== Pygm (Glycogen phosphorylase, muscle form) in Rattus norvegicus [P09812] ==

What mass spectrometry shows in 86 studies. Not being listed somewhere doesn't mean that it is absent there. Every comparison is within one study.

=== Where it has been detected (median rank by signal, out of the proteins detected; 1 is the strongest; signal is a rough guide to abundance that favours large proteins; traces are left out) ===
skeletal muscle	rank 8 of 2600 (2 studies, 3 to 12)
plantaris muscle	rank 6 of 1100 (1 study)
right atrium	rank 18 of 5700 (1 study)
left atrium	rank 20 of 5600 (1 study)
left ventricle	rank 24 of 5400 (1 study)
gastrocnemius muscle	rank 10 of 400 (1 study)
tibialis anterior muscle	rank 14 of 640 (1 study)
right ventricle	rank 42 of 3200 (2 studies, 26 to 59)
heart left ventricle	rank 46 of 3000 (6 studies, 28 to 99)
muscle	rank 42 of 1400 (1 study)
cochlea	rank 62 of 2000 (1 study)
heart ventricle	rank 65 of 2100 (1 study)
trigeminal ganglion	rank 100 of 4800 (1 study)
heart	rank 85 of 2100 (13 studies, middle half 36 to 93)
cardiomyocyte-neuron co-culture	rank 100 of 2500 (1 study)
cardiomyocytes	rank 130 of 3500 (4 studies, 53 to 340)
lateral septum	rank 200 of 3800 (1 study)
neocortex	rank 190 of 3300 (1 study)
cerebellar white matter	rank 250 of 4900 (1 study)
medial prefrontal cortex	rank 250 of 4500 (1 study)
cerebellum molecular layer	rank 300 of 5100 (1 study)
primitive heart tube	rank 380 of 7100 (1 study)
medial amygdala	rank 320 of 4500 (1 study)
brain	rank 280 of 2800 (7 studies, 110 to 400)
frontal cortex	rank 430 of 5800 (2 studies, 120 to 740)
hippocampus	rank 370 of 4200 (10 studies, middle half 300 to 440)
spinal cord	rank 470 of 5500 (4 studies, 300 to 520)
tendon	rank 98 of 220 (1 study)
biotube graft	rank 280 of 1600 (1 study)
spinal dorsal horn	rank 320 of 1700 (1 study)
nucleus accumbens	rank 590 of 5900 (2 studies, 440 to 740)
skin	rank 220 of 780 (1 study)
prostate	rank 490 of 3900 (1 study)
cardiac fibroblasts	rank 420 of 2800 (1 study)
atrial cardiomyocytes	rank 760 of 4400 (1 study)
kidney	rank 1100 of 7300 (3 studies, 810 to 4100)
neurointermediate lobe of pituitary	rank 1200 of 7400 (2 studies, 780 to 1600)
ependymal cells	rank 700 of 1100 (1 study)
PC12 cells	rank 1300 of 3700 (2 studies, 980 to 1600)
visual cortex	rank 930 of 1900 (1 study)
thymus	rank 1600 of 3800 (1 study)
heart primordium	rank 3100 of 7200 (1 study)

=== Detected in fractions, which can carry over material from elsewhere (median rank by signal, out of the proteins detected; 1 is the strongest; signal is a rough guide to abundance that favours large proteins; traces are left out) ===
heart, mitochondria	rank 34 of 790 (1 study)
prefrontal cortex, cytosol	rank 74 of 1200 (2 studies)
frontal cortex, synaptosomes	rank 210 of 6700 (1 study)
right ventricle, mitochondria	rank 230 of 2500 (1 study)
prefrontal cortex, synaptosol	rank 160 of 850 (1 study)
brain, synaptic vesicles	rank 300 of 2300 (2 studies, 240 to 360)
prefrontal cortex, synaptosomes	rank 270 of 1800 (1 study)
hippocampus, synaptoneurosomes	rank 430 of 3800 (1 study)
prefrontal cortex, non-synaptic mitochondria	rank 220 of 960 (1 study)
hippocampus, synaptosomes	rank 400 of 2100 (1 study)

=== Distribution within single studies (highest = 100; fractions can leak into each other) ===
skeletal muscle 100, heart 8, brain 2, liver 1, down to spleen 1
skeletal muscle 100, lung 1, kidney 1, testis 1
brain 100, liver 75, kidney 15, testis 13

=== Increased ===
supravalvar aortic stenosis vs sham control, both sedentary, in left ventricle myocardium of adult Wistar rats: 1.6x (n=10)
7-day myotubes vs undifferentiated myoblasts, in membrane-enriched fraction of rat L6 myoblast cell line differentiated into myotubes: 3.1x (n=3)

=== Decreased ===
morphine (10 mg/kg daily, 10 days) vs saline control, in liver microsomal fraction of adult male Wistar rats: 2.1x (n=3)
Tbx18 transduction vs GFP transduction, in neonatal rat ventricular myocytes in culture: 1.7x (n=5)

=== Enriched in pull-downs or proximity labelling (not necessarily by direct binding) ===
biotinylated (+H2O2) vs non-activated (-H2O2) Cavβ2b-APEX2 pull-down, in streptavidin pull-downs from adult rat cardiomyocytes expressing Cavβ2b-V5-APEX2, treated with biotin-phenol: 23x (n=3)

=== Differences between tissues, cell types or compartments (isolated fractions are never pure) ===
synaptic vesicle fraction vs synaptosome fraction, in Rattus norvegicus brain: 2.8x lower (n=3)
cardiac fibroblasts vs cardiomyocytes, in Rattus norvegicus: 7.5x lower (n=3)
kidney vs liver, in Rattus norvegicus: 5x lower (n=3)
liver vs brain, in Rattus norvegicus: 2.7x lower (n=8, technical repeats)
lung vs kidney, in Rattus norvegicus: 1.8x higher (n=4)
skeletal muscle vs heart, in Rattus norvegicus: 15x higher (n=8, technical repeats)
leg muscle vs kidney, in Rattus norvegicus: 310x higher (n=4)
testis vs liver, in Rattus norvegicus: 6x lower (n=3)